Rnf141 – RING finger protein 141, Mus musculus

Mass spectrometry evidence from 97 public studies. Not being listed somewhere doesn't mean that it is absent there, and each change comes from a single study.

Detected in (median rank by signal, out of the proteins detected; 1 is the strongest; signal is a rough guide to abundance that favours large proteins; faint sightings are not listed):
• oocytes; rank 1000 of 3600 (5 studies, 790 to 3700)
• late 1-cell embryo; rank 1600 of 5200 (2 studies)
• MII oocytes; rank 1600 of 5200 (2 studies, 1400 to 1700)
• full-grown oocytes; rank 1300 of 2200 (1 study)
• immortalized bone marrow-derived macrophages; rank 1900 of 4400 (1 study)
• MIN6 cells; rank 2600 of 8300 (1 study)
• peritoneal macrophages; rank 2500 of 6800 (1 study)
• dentate gyrus; rank 2100 of 4700 (1 study)
• germinal vesicle oocytes; rank 2000 of 3800 (2 studies, 1000 to 2900)
• nucleus accumbens; rank 2500 of 5400 (1 study)
• late 2-cell embryo; rank 2500 of 5200 (2 studies, 2400 to 2500)
• cortex; rank 2800 of 6700 (1 study)
• oocytes and preimplantation embryos; rank 1800 of 2600 (1 study)
• pancreatic islets; rank 3200 of 8400 (3 studies, 1500 to 3900)
• spermatocytes; rank 3100 of 7000 (1 study)
• spinal cord; rank 3200 of 6900 (1 study)
• astrocytes; rank 3000 of 5500 (1 study)
• subcutaneous adipose tissue; rank 3800 of 8700 (1 study)
• prefrontal cortex; rank 3000 of 5500 (2 studies, 2700 to 3400)
• cerebral cortex; rank 3400 of 6800 (7 studies, 2100 to 5400)
• hippocampus; rank 3300 of 6300 (16 studies, middle half 2800 to 3900)
• striatum; rank 3500 of 6500 (5 studies, 3100 to 4500)
• round spermatids; rank 3700 of 7000 (1 study)
• visceral adipose tissue; rank 4200 of 8700 (1 study)
• mast cells; rank 3600 of 6600 (1 study)
• hematopoietic progenitor cells; rank 3700 of 6600 (1 study)
• brain; rank 3900 of 6800 (14 studies, middle half 3400 to 4100)
• sciatic nerve; rank 3900 of 6800 (2 studies, 3400 to 4300)
• pancreas; rank 4300 of 7900 (1 study)
• liver; rank 4000 of 6400 (11 studies, middle half 3400 to 4800)
• brown adipose tissue; rank 4500 of 7900 (1 study)
• MH22a cells; rank 4000 of 6300 (1 study)
• cerebellum; rank 4300 of 7000 (2 studies, 4200 to 4400)
• testis; rank 4800 of 8300 (2 studies, 3900 to 5600)
• lung; rank 4500 of 7400 (2 studies, 3300 to 5800)
• retina; rank 4200 of 6100 (1 study)
• primary neurons; rank 5200 of 9200 (1 study)
• hippocampal neurons; rank 4700 of 7300 (2 studies, 4300 to 5200)
• spinal cord stem cell cultures; rank 4800 of 7700 (1 study)
• thalamus; rank 5300 of 8800 (1 study)
• microglia; rank 4800 of 7000 (1 study)
• colon epithelial cells; rank 5100 of 7700 (1 study)
• mammary xenograft tumor (Homo sapiens with Mus musculus); rank 5500 of 8100 (1 study)

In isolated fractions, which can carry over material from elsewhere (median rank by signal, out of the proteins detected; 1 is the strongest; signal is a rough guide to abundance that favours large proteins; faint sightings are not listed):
• hippocampus, cytosol; rank 1300 of 7800 (1 study)
• cerebral cortex, synaptosomes; rank 1700 of 8100 (1 study)
• cerebral cortex, cytosol; rank 1900 of 8200 (1 study)
• hippocampus, synaptosomes; rank 2000 of 8100 (1 study)

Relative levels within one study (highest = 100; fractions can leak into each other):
• late 1-cell embryo 100, MII oocytes 86, late 2-cell embryo 46, 4-cell embryo 45, down to morula 17
• brain 100, liver 43, kidney 23
• dorsal spinal cord 100, sciatic nerve 91, dorsal root ganglion 17
• hippocampus 100, olfactory bulb 75, striatum 73, frontal cortex 65, down to cerebellum 41

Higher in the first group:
• TLR9 ligand added vs none, in wild-type B cells stimulated with anti-IgM and anti-CD40 — splenic CD23+ B cells from mice, purified and stimulated in vitro — 1.3-fold (n=4)
• 4 weeks vs 1 week of age — brain of C57BL/6J mice — 1.8-fold (n=9)
• hepatocyte-specific Atg7 knockout vs control — cytoplasmic fraction of livers from 3-month-old C57BL/6 mice — 4.6-fold
• hepatocyte Atg7 knockout with p62 S351A vs control — cytoplasmic fraction of livers from 3-month-old C57BL/6 mice — 5.9-fold
• postnatal day 15 vs day 10 — oocytes isolated from mouse ovaries — 15-fold (n=6)
• beta-cell Vps41 knockout vs floxed control — pancreatic islets of female mice — 1.8-fold (n=3)
• round spermatids vs late diplotene spermatocytes — sorted male germ cells from mouse testis — 7.8-fold (n=3)

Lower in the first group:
• 8-cell embryo vs 4-cell embryo — mouse oocytes and preimplantation embryos — 2.3-fold (n=3)
• blastocyst vs full-grown oocyte — blastocysts from C57BL/6J female x PWK/PhJ male mice, cultured in vitro from 8-cell embryos vs full-grown oocytes of C57BL/6J female mice — quantified only in Full-grown oocyte (n=2)
• late 2-cell embryo vs late 1-cell embryo — mouse oocytes and preimplantation embryos — 2-fold (n=3)
• postnatal day 10 vs day 5 — oocytes isolated from mouse ovaries — 1.5-fold (n=6)
• cerulein-induced acute pancreatitis vs sham — pancreas of mice — 1.6-fold (n=6)

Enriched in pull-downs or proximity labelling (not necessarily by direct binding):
• HA-IKZF1 wild-type pull-down vs control cells pull-down — anti-HA pull-downs from mouse B3 pre-B cells — quantified only in IKZF1 wild type (n=3)

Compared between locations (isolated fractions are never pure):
• dorsal spinal cord vs dorsal root ganglia — Mus musculus — 5.9-fold higher (n=6)
• kidney vs brain — Mus musculus — 4.3-fold lower (n=2)
• liver vs brain — Mus musculus — 2.3-fold lower (n=2)